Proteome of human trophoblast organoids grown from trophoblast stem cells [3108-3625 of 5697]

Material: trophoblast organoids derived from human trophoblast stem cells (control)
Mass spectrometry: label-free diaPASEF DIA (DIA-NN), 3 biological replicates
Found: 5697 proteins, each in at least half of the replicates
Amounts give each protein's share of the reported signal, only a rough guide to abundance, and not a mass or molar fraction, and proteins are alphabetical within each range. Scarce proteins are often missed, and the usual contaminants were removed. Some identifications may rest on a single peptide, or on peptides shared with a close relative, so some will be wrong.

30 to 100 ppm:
Gene name,Name
AARSD1,Alanyl-tRNA editing protein Aarsd1
ABHD16A,Phosphatidylserine lipase ABHD16A
ABRAXAS2,BRISC complex subunit Abraxas 2
ACAA1,"3-ketoacyl-CoA thiolase, peroxisomal"
ADAM17,Disintegrin and metalloproteinase domain-containing protein 17
ADPGK,ADP-dependent glucokinase
AFG2A,ATPase family gene 2 protein homolog A
AGO2,Protein argonaute-2
ALDH1B1,"Aldehyde dehydrogenase X, mitochondrial"
ALDH6A1,"Methylmalonate-semialdehyde/malonate-semialdehyde dehydrogenase [acylating], mitochondrial"
ALDOC,Fructose-bisphosphate aldolase C
ALG1,Chitobiosyldiphosphodolichol beta-mannosyltransferase
ANK2/AFG3L2,Ankyrin-2
ANKFY1,Rabankyrin-5
ANXA8/ANXA8L1,Annexin A8
ARFGAP3,ADP-ribosylation factor GTPase-activating protein 3
ARFGEF1,Brefeldin A-inhibited guanine nucleotide-exchange protein 1
ARFGEF2/ARFGEF1,Brefeldin A-inhibited guanine nucleotide-exchange protein 2
ASCC2,Activating signal cointegrator 1 complex subunit 2
ASF1B/ASF1A,Histone chaperone ASF1B
ASL,Argininosuccinate lyase
ASPH,Aspartyl/asparaginyl beta-hydroxylase
ASPSCR1,Tether containing UBX domain for GLUT4
ATG5,Autophagy protein 5
AURKAIP1,Small ribosomal subunit protein mS38
B2M,Beta-2-microglobulin
BCAM,Basal cell adhesion molecule
BCAR1,Breast cancer anti-estrogen resistance protein 1
BCAS2,Pre-mRNA-splicing factor SPF27
BCR,Breakpoint cluster region protein
BCS1L,Mitochondrial chaperone BCS1
BMS1,Ribosome biogenesis protein BMS1 homolog
BRK1,Protein BRICK1
BUD31,Protein BUD31 homolog
BYSL,Bystin
C11orf98,Uncharacterized protein C11orf98
C1GALT1C1,C1GALT1-specific chaperone 1
CAMK2G,Calcium/calmodulin-dependent protein kinase type II subunit gamma
CARMIL1,F-actin-uncapping protein LRRC16A
CASK,Peripheral plasma membrane protein CASK
CASTOR1,Cytosolic arginine sensor for mTORC1 subunit 1
CAV3/CAV1,Caveolin-3
CCDC22,Coiled-coil domain-containing protein 22
CCNE1,G1/S-specific cyclin-E1
CCNK,Cyclin-K
CCNY,Cyclin-Y
CDC16,Cell division cycle protein 16 homolog
CDC23,Cell division cycle protein 23 homolog
CDC34,Ubiquitin-conjugating enzyme E2 R1
CDC42BPA/CDC42BPB,Serine/threonine-protein kinase MRCK alpha
CDC42BPB,Serine/threonine-protein kinase MRCK beta
CDS1,Phosphatidate cytidylyltransferase 1
CERT1,Ceramide transfer protein
CHD1/CHD2/CHD9/…,Chromodomain-helicase-DNA-binding protein 1
CHLSN,Protein cholesin
CHMP3,Charged multivesicular body protein 3
CIAO1,Probable cytosolic iron-sulfur protein assembly protein CIAO1
CIRBP,Cold-inducible RNA-binding protein
CMC2,COX assembly mitochondrial protein 2 homolog
COG2,Conserved oligomeric Golgi complex subunit 2
COG5,Conserved oligomeric Golgi complex subunit 5
COG7,Conserved oligomeric Golgi complex subunit 7
COG8,Conserved oligomeric Golgi complex subunit 8
COL4A6,Collagen alpha-6(IV) chain
COL6A1,Collagen alpha-1(VI) chain
COMMD6,COMM domain-containing protein 6
CRABP2,Cellular retinoic acid-binding protein 2
CRIP2,Cysteine-rich protein 2
CRYZL1,Quinone oxidoreductase-like protein 1
CSNK1D/CSNK1E,Casein kinase I isoform delta
CSRP2,Cysteine and glycine-rich protein 2
CSTF2T,Cleavage stimulation factor subunit 2 tau variant
CTPS2,CTP synthase 2
CTSC,Dipeptidyl peptidase 1
CYP51A1,Lanosterol 14-alpha demethylase
DBR1,Lariat debranching enzyme
DCAF13,DDB1- and CUL4-associated factor 13
DCP1A,mRNA-decapping enzyme 1A
DDB2,DNA damage-binding protein 2
DDX20,Probable ATP-dependent RNA helicase DDX20
DDX3Y,ATP-dependent RNA helicase DDX3Y
DEGS1,Sphingolipid delta(4)-desaturase DES1
DENND10/DENND10P1,DENN domain-containing protein 10
DHRS1,Dehydrogenase/reductase SDR family member 1
DHX30,ATP-dependent RNA helicase DHX30
DHX38,Pre-mRNA-splicing factor ATP-dependent RNA helicase PRP16
DIAPH3,Protein diaphanous homolog 3
DIS3L2,DIS3-like exonuclease 2
DMPK/CDC42BPA/CDC42BPB,Myotonin-protein kinase
DNAJB12,DnaJ homolog subfamily B member 12
DNAJB6/DNAJB2/DNAJB8,DnaJ homolog subfamily B member 6
DOCK1,Dedicator of cytokinesis protein 1
DOCK6/DOCK7,Dedicator of cytokinesis protein 6
DOCK8/DOCK7,Dedicator of cytokinesis protein 8
DPF2,Zinc finger protein ubi-d4
DSG3,Desmoglein-3
DVL1/DVL2/DVL3/…,Segment polarity protein dishevelled homolog DVL-1
DYNLT1,Dynein light chain Tctex-type 1
ECHDC1,Ethylmalonyl-CoA decarboxylase
EED,Polycomb protein EED
EFL1,Elongation factor-like GTPase 1
EGLN1,Egl nine homolog 1
EIF1/EIF1B,Eukaryotic translation initiation factor 1
EIPR1,EARP and GARP complex-interacting protein 1
ERC2/ERC1,ERC protein 2
ETFA,"Electron transfer flavoprotein subunit alpha, mitochondrial"
ETFB,Electron transfer flavoprotein subunit beta
ETFDH,"Electron transfer flavoprotein-ubiquinone oxidoreductase, mitochondrial"
EXOC6B,Exocyst complex component 6B
EXOSC10,Exosome complex component 10
EXTL2,Exostosin-like 2
FBLN2,Fibulin-2
FMNL3/FMNL2,Formin-like protein 3
FNDC3B,Fibronectin type III domain-containing protein 3B
FOXK1,Forkhead box protein K1
FTO,Alpha-ketoglutarate-dependent dioxygenase FTO
GABARAPL2,Gamma-aminobutyric acid receptor-associated protein-like 2
GATA3,Trans-acting T-cell-specific transcription factor GATA-3
GATD3,"Glutamine amidotransferase-like class 1 domain-containing protein 3, mitochondrial"
GDPD3,Lysophospholipase D GDPD3
GEMIN4,Gem-associated protein 4
GGA1,ADP-ribosylation factor-binding protein GGA1
GGA3/GGA2/GGA1,ADP-ribosylation factor-binding protein GGA3
GGPS1,Geranylgeranyl pyrophosphate synthase
GLMN,Glomulin
GLT8D1,Glycosyltransferase 8 domain-containing protein 1
GOLM1,Golgi membrane protein 1
GORASP1,Golgi reassembly-stacking protein 1
GPAT4,Glycerol-3-phosphate acyltransferase 4
GPR32,Probable G-protein coupled receptor 32
GPX8,Probable glutathione peroxidase 8
GRN,Progranulin
GRWD1,Glutamate-rich WD repeat-containing protein 1
GTF3C1,General transcription factor 3C polypeptide 1
GTF3C3,General transcription factor 3C polypeptide 3
HAPLN1,Hyaluronan and proteoglycan link protein 1
HDDC2,5'-deoxynucleotidase HDDC2
HID1,Protein HID1
HSD17B8,(3R)-3-hydroxyacyl-CoA dehydrogenase
IBA57,"Iron-sulfur cluster assembly factor IBA57, mitochondrial"
ICAM1,Intercellular adhesion molecule 1
IGSF3,Immunoglobulin superfamily member 3
IMPDH1,Inosine-5'-monophosphate dehydrogenase 1
INTS11,Integrator complex subunit 11
ITGB5,Integrin beta-5
JMJD6,Bifunctional arginine demethylase and lysyl-hydroxylase JMJD6
KLC2,Kinesin light chain 2
KPNA1,Importin subunit alpha-5
KPNA7,Importin subunit alpha-8
KYAT1,Kynurenine--oxoglutarate transaminase 1
LAMC2,Laminin subunit gamma-2
LAMTOR1,Ragulator complex protein LAMTOR1
LANCL1,Glutathione S-transferase LANCL1
LARP4,La-related protein 4
LARP7,La-related protein 7
LGALS3BP,Galectin-3-binding protein
LHPP,Phospholysine phosphohistidine inorganic pyrophosphate phosphatase
LPCAT1,Lysophosphatidylcholine acyltransferase 1
LRRC1,Leucine-rich repeat-containing protein 1
LRRC15,Leucine-rich repeat-containing protein 15
LRRC57,Leucine-rich repeat-containing protein 57
LUC7L3,Luc7-like protein 3
MAK16,Protein MAK16 homolog
MAN2B1,Lysosomal alpha-mannosidase
MAP2K4,Dual specificity mitogen-activated protein kinase kinase 4
MAP3K4,Mitogen-activated protein kinase kinase kinase 4
MAP7D1,MAP7 domain-containing protein 1
MAPK9,Mitogen-activated protein kinase 9
MARK2,Serine/threonine-protein kinase MARK2
ME2,"NAD-dependent malic enzyme, mitochondrial"
MEST,Mesoderm-specific transcript homolog protein
METTL1,tRNA (guanine-N(7)-)-methyltransferase
METTL3,N(6)-adenosine-methyltransferase catalytic subunit METTL3
MIA3,Transport and Golgi organization protein 1 homolog
MICAL1,[F-actin]-monooxygenase MICAL1
MICAL2,[F-actin]-monooxygenase MICAL2
MICALL2,MICAL-like protein 2
MLF2,Myeloid leukemia factor 2
MMUT,"Methylmalonyl-CoA mutase, mitochondrial"
MON2,Protein MON2 homolog
MPV17,Mitochondrial inner membrane protein Mpv17
MRPL13,Large ribosomal subunit protein uL13m
MRPL14,Large ribosomal subunit protein uL14m
MRPS14,Small ribosomal subunit protein uS14m
MRPS17,Small ribosomal subunit protein uS17m
MRPS21,Small ribosomal subunit protein bS21m
MRPS30,Large ribosomal subunit protein mL65
MRPS35,Small ribosomal subunit protein mS35
MSH3,DNA mismatch repair protein Msh3
MT-ND5,NADH-ubiquinone oxidoreductase chain 5
MTARC1,Mitochondrial amidoxime-reducing component 1
MTHFD2,"Bifunctional methylenetetrahydrofolate dehydrogenase/cyclohydrolase, mitochondrial"
MTPN,Myotrophin
MYO9A/MYO9B,Unconventional myosin-IXa
MYO9B,Unconventional myosin-IXb
MYPN/PALLD,Myopalladin
NACC1,Nucleus accumbens-associated protein 1
NBN,Nibrin
NCAPG,Condensin complex subunit 3
NCAPH,Condensin complex subunit 2
NDUFA5,NADH dehydrogenase [ubiquinone] 1 alpha subcomplex subunit 5
NDUFA7,NADH dehydrogenase [ubiquinone] 1 alpha subcomplex subunit 7
NDUFB5,"NADH dehydrogenase [ubiquinone] 1 beta subcomplex subunit 5, mitochondrial"
NEDD4,E3 ubiquitin-protein ligase NEDD4
NEFL/NEFM/VIM/…,Neurofilament light polypeptide
NEK9,Serine/threonine-protein kinase Nek9
NELFB,Negative elongation factor B
NELFE,Negative elongation factor E
NEMF,Ribosome quality control complex subunit NEMF
NENF,Neudesin
NIPSNAP2,Protein NipSnap homolog 2
NLE1,Notchless protein homolog 1
NOB1,RNA-binding protein NOB1
NOC4L,Nucleolar complex protein 4 homolog
NPEPL1,Probable aminopeptidase NPEPL1
NRBF2,Nuclear receptor-binding factor 2
NT5C,"5'(3')-deoxyribonucleotidase, cytosolic type"
NUBP2,Cytosolic Fe-S cluster assembly factor NUBP2
NXT2/NXT1,NTF2-related export protein 2
ODR4,Protein odr-4 homolog
OSBPL11,Oxysterol-binding protein-related protein 11
OSBPL2,Oxysterol-binding protein-related protein 2
OSBPL3,Oxysterol-binding protein-related protein 3
OSBPL9,Oxysterol-binding protein-related protein 9
OTULIN,Ubiquitin thioesterase otulin
PACS1,Phosphofurin acidic cluster sorting protein 1
PAF1,RNA polymerase II-associated factor 1 homolog
PAK1IP1,p21-activated protein kinase-interacting protein 1
PALM3,Paralemmin-3
PBXIP1,Pre-B-cell leukemia transcription factor-interacting protein 1
PDS5B,Sister chromatid cohesion protein PDS5 homolog B
PFKFB2/PFKFB1/PFKFB3/…,"6-phosphofructo-2-kinase/fructose-2,6-bisphosphatase 2"
PFKFB4,"6-phosphofructo-2-kinase/fructose-2,6-bisphosphatase 4"
PIGS,GPI-anchor transamidase component PIGS
PIGU,GPI-anchor transamidase component PIGU
PIK3R1,Phosphatidylinositol 3-kinase regulatory subunit alpha
PISD,"Phosphatidylserine decarboxylase proenzyme, mitochondrial"
PITHD1,PITH domain-containing protein 1
PLBD2,Putative phospholipase B-like 2
PLEKHA5,Pleckstrin homology domain-containing family A member 5
PLPP3,Phospholipid phosphatase 3
PNKP,Bifunctional polynucleotide phosphatase/kinase
PNO1,RNA-binding protein PNO1
PPIP5K2,Inositol hexakisphosphate and diphosphoinositol-pentakisphosphate kinase 2
PPP2R1B,Serine/threonine-protein phosphatase 2A 65 kDa regulatory subunit A beta isoform
PPP2R5A/PPP2R5E,Serine/threonine-protein phosphatase 2A 56 kDa regulatory subunit alpha isoform
PPP4R2,Serine/threonine-protein phosphatase 4 regulatory subunit 2
PRCP,Lysosomal Pro-X carboxypeptidase
PRKAA2/PRKAA1,5'-AMP-activated protein kinase catalytic subunit alpha-2
PRKCD,Protein kinase C delta type
PRPF38B,Pre-mRNA-splicing factor 38B
PSG9/PSG6/PSG5/…,Pregnancy-specific beta-1-glycoprotein 9
PTGES2,Prostaglandin E synthase 2
PTP4A1,Protein tyrosine phosphatase type IVA 1
QSOX1,Sulfhydryl oxidase 1
RAB22A,Ras-related protein Rab-22A
RABGAP1,Rab GTPase-activating protein 1
RALBP1,RalA-binding protein 1
RAMAC/RAMACL,RNA guanine-N7 methyltransferase activating subunit
RAP1GDS1,Rap1 GTPase-GDP dissociation stimulator 1
RBBP5,Retinoblastoma-binding protein 5
RBM22,Pre-mRNA-splicing factor RBM22
RBM26,RNA-binding protein 26
RBM28,RNA-binding protein 28
RCOR3/RCOR1,REST corepressor 3
REEP3,Receptor expression-enhancing protein 3
RFK,Riboflavin kinase
RFT1,Man(5)GlcNAc(2)-PP-dolichol translocation protein RFT1
RHPN2,Rhophilin-2
RIDA,2-iminobutanoate/2-iminopropanoate deaminase
RIPOR2,Rho family-interacting cell polarization regulator 2
RNF213,E3 ubiquitin-protein ligase RNF213
ROMO1,Reactive oxygen species modulator 1
RPL26L1,Ribosomal protein uL24-like
RPL7L1,Ribosomal protein uL30-like
RUFY3/RUFY2/RUFY1,Protein RUFY3
RUSF1,RUS family member 1
SCRN2,Secernin-2
SEC61G,Protein transport protein Sec61 subunit gamma
SEMA4C,Semaphorin-4C
SGPL1,Sphingosine-1-phosphate lyase 1
SH3KBP1,SH3 domain-containing kinase-binding protein 1
SKIC3,Superkiller complex protein 3
SLC12A2,Solute carrier family 12 member 2
SLC37A4,Glucose-6-phosphate exchanger SLC37A4
SLC38A1,Sodium-coupled neutral amino acid symporter 1
SLC40A1,Ferroportin
SMARCB1,SWI/SNF-related matrix-associated actin-dependent regulator of chromatin subfamily B member 1
SMYD5,Protein-lysine N-trimethyltransferase SMYD5
SPR,Sepiapterin reductase
SRGAP2,SLIT-ROBO Rho GTPase-activating protein 2
SSU72,RNA polymerase II subunit A C-terminal domain phosphatase SSU72
STAM,Signal transducing adapter molecule 1
STRIP1/STRIP2,Striatin-interacting protein 1
STUB1,E3 ubiquitin-protein ligase CHIP
STX4,Syntaxin-4
SUMO2,Small ubiquitin-related modifier 2
SUPT4H1,Transcription elongation factor SPT4
SUPT6H,Transcription elongation factor SPT6
SYNE1/SYNE2,Nesprin-1
SYNGR1,Synaptogyrin-1
TAF15,TATA-binding protein-associated factor 2N
TBC1D17,TBC1 domain family member 17
TBL3,Transducin beta-like protein 3
TCAF1,TRPM8 channel-associated factor 1
TEX264,Testis-expressed protein 264
TFIP11,Tuftelin-interacting protein 11
TGFBR3,Transforming growth factor beta receptor type 3
THOC6,THO complex subunit 6
THOC7,THO complex subunit 7
THUMPD3,tRNA (guanine(6)-N(2))-methyltransferase THUMP3
TLE1/TLE2/TLE3/…,Transducin-like enhancer protein 1
TLE3,Transducin-like enhancer protein 3
TMEM147,BOS complex subunit TMEM147
TMEM30A,Cell cycle control protein 50A
TMEM30B/TMEM30A,Cell cycle control protein 50B
TMEM41A,Transmembrane protein 41A
TNFAIP8,Tumor necrosis factor alpha-induced protein 8
TP53RK,EKC/KEOPS complex subunit TP53RK
TRADD,Tumor necrosis factor receptor type 1-associated DEATH domain protein
TRAM2,Translocating chain-associated membrane protein 2
TRAPPC2L,Trafficking protein particle complex subunit 2-like protein
TRIM33,E3 ubiquitin-protein ligase TRIM33
TRIOBP,TRIO and F-actin-binding protein
TRIP12,E3 ubiquitin-protein ligase TRIP12
TSSC4,U5 small nuclear ribonucleoprotein TSSC4
TTC7B,Tetratricopeptide repeat protein 7B
TUBB4B/TUBB2A/TUBB2B,Tubulin beta-4B chain
TUFT1,Tuftelin
TXNDC9,Thioredoxin domain-containing protein 9
TXNL4A,Thioredoxin-like protein 4A
UBAP2,Ubiquitin-associated protein 2
UBE4B,Ubiquitin conjugation factor E4 B
UBLCP1,Ubiquitin-like domain-containing CTD phosphatase 1
UBR5,E3 ubiquitin-protein ligase UBR5
UBTF,Nucleolar transcription factor 1
UBXN4,UBX domain-containing protein 4
UTP18,U3 small nucleolar RNA-associated protein 18 homolog
UTP3,Something about silencing protein 10
VAC14,Protein VAC14 homolog
VAV2,Guanine nucleotide exchange factor VAV2
VGLL1,Transcription cofactor vestigial-like protein 1
VPS16,Vacuolar protein sorting-associated protein 16 homolog
WBP2,WW domain-binding protein 2
WDR5,WD repeat-containing protein 5
WDR55,WD repeat-containing protein 55
WTAP,Pre-mRNA-splicing regulator WTAP
XPC,DNA repair protein complementing XP-C cells
YIF1A,Protein YIF1A
YTHDC1,YTH domain-containing protein 1
ZBTB10,Zinc finger and BTB domain-containing protein 10
ZC3HC1,Zinc finger C3HC-type protein 1
ZCCHC8,Zinc finger CCHC domain-containing protein 8
ZDHHC3,Palmitoyltransferase ZDHHC3
ZFAND6,AN1-type zinc finger protein 6
ZFYVE19,Abscission/NoCut checkpoint regulator

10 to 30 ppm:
Gene,Protein
ABCB7,"Iron-sulfur clusters transporter ABCB7, mitochondrial"
ACADS,"Short-chain specific acyl-CoA dehydrogenase, mitochondrial"
ACHE,Acetylcholinesterase
ACKR2,Atypical chemokine receptor 2
ADGRG1,Adhesion G-protein coupled receptor G1
ADISSP,Adipose-secreted signaling protein
AGPAT2,1-acyl-sn-glycerol-3-phosphate acyltransferase beta
AHCTF1,Protein ELYS
ANLN,Anillin
ARMCX3,Armadillo repeat-containing X-linked protein 3
ATG9A,Autophagy-related protein 9A
ATXN3,Ataxin-3
B4GAT1,"Beta-1,4-glucuronyltransferase 1"
BAK1,Bcl-2 homologous antagonist/killer
BAZ1A,Bromodomain adjacent to zinc finger domain protein 1A
BAZ2A,Bromodomain adjacent to zinc finger domain protein 2A
BCAP29,B-cell receptor-associated protein 29
BPGM,Bisphosphoglycerate mutase
BPHL,Serine hydrolase BPHL
CCDC93,Coiled-coil domain-containing protein 93
CCR7,C-C chemokine receptor type 7
CDS2,Phosphatidate cytidylyltransferase 2
CEBPB,CCAAT/enhancer-binding protein beta
CELF2/CELF1,CUGBP Elav-like family member 2
CERS2,Ceramide synthase 2
CHEK2,Serine/threonine-protein kinase Chk2
CHID1,Chitinase domain-containing protein 1
CHRAC1,Chromatin accessibility complex protein 1
CLP1,Polyribonucleotide 5'-hydroxyl-kinase Clp1
CNEP1R1,Nuclear envelope phosphatase-regulatory subunit 1
COG1,Conserved oligomeric Golgi complex subunit 1
COG3,Conserved oligomeric Golgi complex subunit 3
COMMD4,COMM domain-containing protein 4
CWC15,Spliceosome-associated protein CWC15 homolog
DCTN6,Dynactin subunit 6
DDR1/DDR2,Epithelial discoidin domain-containing receptor 1
DDX24,ATP-dependent RNA helicase DDX24
DDX56,Probable ATP-dependent RNA helicase DDX56
DENND2D,DENN domain-containing protein 2D
DHDDS,Dehydrodolichyl diphosphate synthase complex subunit DHDDS
DHX16,Pre-mRNA-splicing factor ATP-dependent RNA helicase DHX16
DNAJC1,DnaJ homolog subfamily C member 1
DNTTIP2,Deoxynucleotidyltransferase terminal-interacting protein 2
DR1,Protein Dr1
DUSP12,Dual specificity protein phosphatase 12
EDC3,Enhancer of mRNA-decapping protein 3
EEF2K,Eukaryotic elongation factor 2 kinase
F2RL1,Proteinase-activated receptor 2
F3,Tissue factor
FADS3,Fatty acid desaturase 3
FAHD2A,"Oxaloacetate tautomerase FAHD2A, mitochondrial"
FAM210A,Protein FAM210A
FAM83F,Protein FAM83F
FAR2,Fatty acyl-CoA reductase 2
FTH1,Ferritin heavy chain
FUCA2,Plasma alpha-L-fucosidase
FURIN,Furin
GABPA,GA-binding protein alpha chain
GALNT1,Polypeptide N-acetylgalactosaminyltransferase 1
GBP2,Guanylate-binding protein 2
GLA,Alpha-galactosidase A
GNPAT,Dihydroxyacetone phosphate acyltransferase
GPR108,Protein GPR108
GTF3C2,General transcription factor 3C polypeptide 2
GTF3C4,General transcription factor 3C polypeptide 4
GTPBP10,GTP-binding protein 10
HARS2,"Histidine--tRNA ligase, mitochondrial"
HECTD3,E3 ubiquitin-protein ligase HECTD3
HINT3,Adenosine 5'-monophosphoramidase HINT3
INTS13,Integrator complex subunit 13
JCAD,Junctional cadherin 5-associated protein
KCNN4,Intermediate conductance calcium-activated potassium channel protein 4
KIF2C,Kinesin-like protein KIF2C
KIFBP,KIF-binding protein
L2HGDH,"L-2-hydroxyglutarate dehydrogenase, mitochondrial"
LANCL2,LanC-like protein 2
LRRFIP2,Leucine-rich repeat flightless-interacting protein 2
LTN1,E3 ubiquitin-protein ligase listerin
MAD1L1,Mitotic spindle assembly checkpoint protein MAD1
MKI67,Proliferation marker protein Ki-67
MRPL40,Large ribosomal subunit protein mL40
MRPL55,Large ribosomal subunit protein mL55
MSI2,RNA-binding protein Musashi homolog 2
NAXD,ATP-dependent (S)-NAD(P)H-hydrate dehydratase
NDUFB6,NADH dehydrogenase [ubiquinone] 1 beta subcomplex subunit 6
NDUFS6,"NADH dehydrogenase [ubiquinone] iron-sulfur protein 6, mitochondrial"
NF1,Neurofibromin
NOL7,U3 small nucleolar RNA-associated protein NOL7
NSUN4,5-cytosine rRNA methyltransferase NSUN4
OPTN,Optineurin
OVCA2,Esterase OVCA2
PACSIN1/PACSIN2,Protein kinase C and casein kinase substrate in neurons protein 1
PCTP,Phosphatidylcholine transfer protein
PEX11B,Peroxisomal membrane protein 11B
PFKFB1/PFKFB4,"6-phosphofructo-2-kinase/fructose-2,6-bisphosphatase 1"
PGGT1B,Geranylgeranyl transferase type-1 subunit beta
PHKB,Phosphorylase b kinase regulatory subunit beta
PHLDB2,Pleckstrin homology-like domain family B member 2
PLEKHF2,Pleckstrin homology domain-containing family F member 2
PLXNB2,Plexin-B2
PNPLA6,Patatin-like phospholipase domain-containing protein 6
POLD2,DNA polymerase delta subunit 2
POLDIP3,Polymerase delta-interacting protein 3
PPP1R10,Serine/threonine-protein phosphatase 1 regulatory subunit 10
PPP1R8,Nuclear inhibitor of protein phosphatase 1
PPP1R9B,Neurabin-2
PRMT3,Protein arginine N-methyltransferase 3
PRPSAP1,Phosphoribosyl pyrophosphate synthase-associated protein 1
PRSS23,Serine protease 23
RAB23,Ras-related protein Rab-23
RAB4B,Ras-related protein Rab-4B
RABL3,Rab-like protein 3
RGS10,Regulator of G-protein signaling 10
RHOF,Rho-related GTP-binding protein RhoF
RTKN,Rhotekin
S1PR2,Sphingosine 1-phosphate receptor 2
SAP30BP,SAP30-binding protein
SCAMP1,Secretory carrier-associated membrane protein 1
SCO2,"Protein SCO2 homolog, mitochondrial"
SFXN3,Sideroflexin-3
SH3BGRL2,SH3 domain-binding glutamic acid-rich-like protein 2
SIGIRR,Single Ig IL-1-related receptor
SLAIN2,SLAIN motif-containing protein 2
SLC4A2,Anion exchange protein 2
SLC7A6,Y+L amino acid transporter 2
SMAP1,Stromal membrane-associated protein 1
SPRY4,Protein sprouty homolog 4
STAG2/STAG1,Cohesin subunit SA-2
STAM2,Signal transducing adapter molecule 2
STK38,Serine/threonine-protein kinase 38
STXBP1,Syntaxin-binding protein 1
SVIL,Supervillin
SYNJ1,Synaptojanin-1
SYT10,Synaptotagmin-10
TCHH,Trichohyalin
TCIRG1,V-type proton ATPase 116 kDa subunit a 3
THG1L,Probable tRNA(His) guanylyltransferase
THOC5,THO complex subunit 5
TK1,"Thymidine kinase, cytosolic"
TMEM120A,Transmembrane protein 120A
TMEM263,Transmembrane protein 263
TNS2/TNS3/TNS1,Tensin-2
TRAF2,TNF receptor-associated factor 2
TRIM16,Tripartite motif-containing protein 16
TRIM21,E3 ubiquitin-protein ligase TRIM21
TRIM24,Transcription intermediary factor 1-alpha
TRIP11,Thyroid receptor-interacting protein 11
TRMT1,tRNA (guanine(26)-N(2))-dimethyltransferase
TSC22D2,TSC22 domain family protein 2
TYMS,Thymidylate synthase
UBR1,E3 ubiquitin-protein ligase UBR1
UNC119B,Protein unc-119 homolog B
UTP4,U3 small nucleolar RNA-associated protein 4 homolog
VAMP7,Vesicle-associated membrane protein 7
VPS26B,Vacuolar protein sorting-associated protein 26B
VPS52,Vacuolar protein sorting-associated protein 52 homolog
WASHC4,WASH complex subunit 4
WDR46,WD repeat-containing protein 46
WDR75,WD repeat-containing protein 75
YTHDC2,3'-5' RNA helicase YTHDC2
YY2/YY1,Transcription factor YY2
ZNF622,Cytoplasmic 60S subunit biogenesis factor ZNF622